# Nid1 (Nidogen-1) in Mus musculus (entries 1 to 191 of 383)

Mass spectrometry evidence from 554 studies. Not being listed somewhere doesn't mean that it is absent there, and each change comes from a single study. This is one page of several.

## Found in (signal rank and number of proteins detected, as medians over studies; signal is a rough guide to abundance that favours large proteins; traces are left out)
- kidney glomerulus	#17 of 8800 (1 study)
- peripheral nerve	#10 of 2900 (1 study)
- glomeruli	#29 of 9700 (1 study)
- glomerulus	#45 of 4200 (5 studies, 29 to 180)
- visceral adipose tissue	#72 of 6300 (2 studies, 25 to 120)
- sciatic nerve	#68 of 5500 (6 studies, 8 to 100)
- subcutaneous adipose tissue	#78 of 6200 (2 studies, 40 to 120)
- dorsal root ganglion	#140 of 7900 (3 studies, 97 to 330)
- gonadal adipose tissue	#140 of 6400 (1 study)
- small mesenteric artery	#56 of 1100 (1 study)
- seminal vesicle	#41 of 560 (1 study)
- cerebral microvessels	#85 of 2300 (1 study)
- epididymal white adipose tissue	#140 of 4800 (5 studies, 61 to 180)
- back skin dermis	#110 of 1900 (1 study)
- lung fibroblasts	#210 of 7100 (1 study)
- intestinal smooth muscle	#82 of 960 (1 study)
- subcutaneous white adipose tissue	#220 of 6100 (3 studies, 160 to 290)
- neural progenitor cells	#140 of 2400 (1 study)
- gonadal white adipocytes	#260 of 7600 (1 study)
- mesangial cells	#190 of 3500 (1 study)
- gonadal white adipose tissue	#110 of 1000 (1 study)
- cecum	#230 of 4200 (1 study)
- superior mesenteric artery	#180 of 2400 (1 study)
- amniotic fluid	#82 of 530 (1 study)
- lung	#260 of 5000 (21 studies, middle half 170 to 740)
- ear dermis	#170 of 2000 (1 study)
- muscle	#240 of 3500 (2 studies, 150 to 320)
- diaphragm	#320 of 6100 (1 study)
- middle cerebral artery	#140 of 1100 (1 study)
- jejunum	#320 of 5400 (3 studies, 280 to 770)
- left ventricle	#300 of 4700 (6 studies, 180 to 430)
- intestinal organoids	#320 of 5300 (2 studies, 200 to 440)
- cornea (Mus musculus with Homo sapiens)	#130 of 830 (1 study)
- right ventricle	#330 of 4800 (4 studies, 250 to 470)
- cardiomyocytes	#200 of 1800 (3 studies, 190 to 230)
- stomach	#420 of 7700 (3 studies, 410 to 800)
- colon (Mus musculus with Citrobacter rodentium)	#340 of 4700 (1 study)
- sublingual gland	#320 of 3900 (1 study)
- heart infarct border zone	#280 of 2900 (1 study)
- urine	#130 of 610 (5 studies, 100 to 220)
- submandibular gland	#320 of 3900 (1 study)
- heart	#300 of 3400 (37 studies, middle half 200 to 330)
- right atrium	#400 of 5500 (2 studies)
- adipose tissue	#440 of 6500 (1 study)
- glomerular endothelial cells	#360 of 4000 (1 study)
- mammary xenograft tumor (Homo sapiens with Mus musculus)	#510 of 8100 (1 study)
- left atrium	#410 of 5300 (2 studies, 370 to 460)
- heart left ventricle	#290 of 2500 (8 studies, middle half 200 to 450)
- triceps brachii muscle	#260 of 2000 (1 study)
- aortic root	#290 of 2400 (1 study)
- colon	#340 of 3300 (12 studies, middle half 300 to 720)
- thoracic aorta	#410 of 4400 (2 studies, 360 to 450)
- flexor digitorum brevis muscle	#270 of 1700 (1 study)
- skeletal muscle	#380 of 3200 (17 studies, middle half 330 to 550)
- pancreas	#570 of 7000 (3 studies, 61 to 1100)
- cardiac outflow tract	#550 of 6200 (1 study)
- extensor digitorum longus muscle	#440 of 3400 (2 studies, 390 to 480)
- brown adipose tissue	#470 of 3800 (12 studies, middle half 350 to 570)
- skin fibroblasts	#570 of 5400 (1 study)
- tibialis anterior muscle	#340 of 1900 (4 studies, 340 to 430)
- large intestine	#670 of 7300 (1 study)
- intestinal crypt (Paneth cell-enriched)	#250 of 1000 (1 study)
- skeletal muscle fibers	#310 of 1500 (3 studies, 170 to 330)
- forepaw	#480 of 3500 (1 study)
- gastrocnemius muscle	#420 of 2700 (7 studies, 270 to 580)
- cornea	#260 of 1000 (2 studies, 200 to 330)
- tendon	#460 of 3000 (2 studies, 400 to 510)
- soleus muscle	#440 of 2700 (9 studies, middle half 380 to 480)
- quadriceps muscle	#480 of 3100 (3 studies, 250 to 530)
- muscle satellite cells	#450 of 2700 (1 study)
- ovary	#740 of 6900 (2 studies, 350 to 1100)
- forebrain	#780 of 7600 (1 study)
- TtT/GF cells	#400 of 2000 (1 study)
- back skin	#570 of 3600 (1 study)
- lung endothelial cells	#280 of 900 (1 study)
- kidney	#710 of 5200 (23 studies, middle half 500 to 1100)
- cecal submucosal edema	#450 of 2100 (1 study)
- lymph node fibroblastic reticular cells	#530 of 2800 (1 study)
- lens	#560 of 3100 (2 studies, 360 to 770)
- rectus femoris muscle	#530 of 2700 (1 study)
- aorta	#650 of 4000 (4 studies, 270 to 1000)
- intestinal villus	#340 of 1000 (1 study)
- muscle-tendon junction	#620 of 3400 (1 study)
- proximal colon	#830 of 5900 (1 study)
- renal proximal tubule cells	#480 of 2000 (1 study)
- kidney tubules	#840 of 6100 (2 studies, 720 to 970)
- cochlea	#390 of 1300 (1 study)
- paw skin	#920 of 6900 (2 studies, 790 to 1100)
- skin	#580 of 2600 (4 studies, 270 to 900)
- cerebrospinal fluid	#380 of 1100 (7 studies, 190 to 500)
- circle of Willis	#730 of 4000 (1 study)
- MEF cells	#840 of 5100 (1 study)
- abscess interface (Mus musculus with Staphylococcus aureus)	#570 of 2200 (1 study)
- hepatocellular carcinoma tumor	#400 of 1100 (1 study)
- distal colon	#1000 of 6000 (1 study)
- testis	#1000 of 5900 (7 studies, 580 to 2300)
- kidney cortex	#550 of 1700 (2 studies, 530 to 570)
- lung tumor	#950 of 5000 (2 studies, 200 to 1700)
- intestine	#1100 of 6000 (4 studies, 690 to 1400)
- astrocytes	#1100 of 6200 (1 study)
- nucleus pulposus	#900 of 4300 (1 study)
- ascites	#560 of 1500 (2 studies, 470 to 640)
- small intestine	#1200 of 6000 (2 studies)
- blood plasma	#470 of 970 (6 studies, 260 to 820)
- embryo	#1200 of 5700 (1 study)
- ileum	#620 of 1600 (3 studies, 280 to 870)
- LLC cells	#1200 of 5500 (1 study)
- primary myoblasts	#1100 of 5000 (2 studies, 300 to 2000)
- spleen	#1400 of 7500 (9 studies, middle half 1100 to 2600)
- aortic arch	#720 of 1900 (2 studies, 500 to 940)
- neuroblastoma tumor	#1500 of 8200 (2 studies, 1400 to 1500)
- prostate	#930 of 3100 (2 studies, 840 to 1000)
- tenocytes	#1300 of 6200 (1 study)
- hepatoma cells	#1600 of 8600 (1 study)
- kidney abscess (Mus musculus with Staphylococcus aureus)	#810 of 2100 (1 study)
- thalamus	#1700 of 8800 (1 study)
- alveolar type 2 cells	#1100 of 3700 (1 study)
- ileum (Mus musculus with Schistosoma mansoni)	#610 of 1100 (1 study)
- lacrimal gland	#750 of 1500 (1 study)
- CGR8 cells	#1600 of 6000 (1 study)
- cortex	#1300 of 4200 (1 study)
- liver-recruited macrophages	#1400 of 4600 (1 study)
- intestinal crypts	#1300 of 3800 (2 studies, 460 to 2100)
- pericytes	#1500 of 5000 (1 study)
- thymus	#1900 of 7900 (2 studies, 1400 to 2500)
- somites	#1900 of 7500 (1 study)
- cardiac endothelial cells	#1000 of 2100 (1 study)
- hypothalamus	#1700 of 6200 (4 studies, 1000 to 2600)
- iKras PDAC cells	#1600 of 5100 (1 study)
- neural retina	#1700 of 6200 (2 studies, 1600 to 1800)
- brain endothelial cells	#1300 of 3100 (7 studies, 220 to 2900)
- cortical neurons	#1700 of 5400 (2 studies, 680 to 2700)
- spinal cord	#1400 of 3400 (4 studies, 650 to 2200)
- ML-1 cells	#2000 of 7000 (1 study)
- posterior presomitic mesoderm	#2000 of 7400 (1 study)
- anterior presomitic mesoderm	#2100 of 7500 (1 study)
- head	#1800 of 5800 (1 study)
- olfactory bulb	#1500 of 3600 (3 studies, 1200 to 3400)
- embryonic fibroblasts	#2000 of 6400 (17 studies, middle half 1900 to 3000)
- synovial fluid	#1100 of 2000 (1 study)
- brainstem	#1800 of 5000 (2 studies, 1400 to 2200)
- 3T3-L1 adipocytes	#1400 of 3000 (1 study)
- blood myeloid cells	#2100 of 6000 (1 study)
- cerebral cortex	#1900 of 5000 (11 studies, middle half 1500 to 2500)
- C2C12 myoblasts	#1100 of 1700 (1 study)
- cortical astrocytes	#2300 of 6500 (1 study)
- pancreatic cancer cells	#2400 of 7100 (1 study)
- podocytes	#2100 of 5500 (2 studies, 240 to 3900)
- cerebellum	#2200 of 6000 (7 studies, 1400 to 2700)
- fibroblasts	#2600 of 7900 (1 study)
- liver endothelial cells	#1800 of 4100 (1 study)
- MH22a cells	#2300 of 6300 (1 study)
- dorsal root ganglion macrophages	#1300 of 1900 (1 study)
- striatum	#2300 of 6100 (4 studies, 1800 to 3200)
- brain	#2300 of 5900 (28 studies, middle half 1700 to 2600)
- hippocampus	#2100 of 4800 (28 studies, middle half 1700 to 2700)
- kidney (Mus musculus with Mouse kidney parvovirus)	#1400 of 2100 (1 study)
- microglia	#2400 of 6300 (5 studies, 420 to 5000)
- prefrontal cortex	#2400 of 6200 (3 studies, 1600 to 3100)
- blastocyst	#2100 of 4400 (3 studies, 360 to 3200)
- medial prefrontal cortex	#1500 of 2400 (1 study)
- neocortex	#2300 of 5100 (1 study)
- pulmonary artery smooth muscle cells	#1500 of 2200 (1 study)
- NIH-3T3 cells	#2300 of 4900 (7 studies, 1500 to 2900)
- frontal cortex	#2500 of 5400 (2 studies, 1500 to 3500)
- primary neurons	#3300 of 9200 (1 study)
- C2C12 myotubes	#2500 of 5400 (2 studies, 2300 to 2700)
- C2C12 cells	#2700 of 6100 (2 studies, 1900 to 3400)
- gastruloids	#2400 of 5000 (1 study)
- cortical GFP-negative cells	#2400 of 4700 (1 study)
- liver	#2700 of 5800 (44 studies, middle half 1900 to 3300)
- retina	#2000 of 3100 (7 studies, 850 to 3100)
- lung neutrophils	#2200 of 3800 (1 study)
- embryonic stem cells	#2600 of 5500 (18 studies, middle half 2200 to 3400)
- bone marrow	#3100 of 7600 (2 studies, 3000 to 3200)
- CLU177 cells	#2400 of 4100 (1 study)
- hepatocytes	#3500 of 7100 (2 studies, 3000 to 4000)
- embryo head	#3700 of 7400 (1 study)
- hippocampal graft (Homo sapiens with Mus musculus)	#3900 of 7600 (1 study)
- CD8+ T cells	#4000 of 7700 (1 study)
- bEnd.3 cells	#3400 of 5300 (2 studies)
- lung adenocarcinoma cells	#3600 of 5500 (1 study)
- liver sinusoidal endothelial cells	#3900 of 6500 (1 study)
- nucleus accumbens	#3600 of 5400 (1 study)
- peritoneal macrophages	#4000 of 6800 (1 study)
- pluripotent stem cells	#4400 of 7000 (1 study)
- Hepa 1-6 cells	#5000 of 7800 (1 study)
- colon epithelial cells	#5300 of 7700 (1 study)

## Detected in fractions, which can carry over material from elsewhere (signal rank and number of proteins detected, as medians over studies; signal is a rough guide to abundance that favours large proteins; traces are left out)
- Matrigel, extracellular matrix	#1 of 460 (1 study)
- Engelbreth-Holm-Swarm sarcoma, extracellular matrix	#2 of 1600 (1 study)
- brain endothelial cells, culture medium	#3 of 2000 (1 study)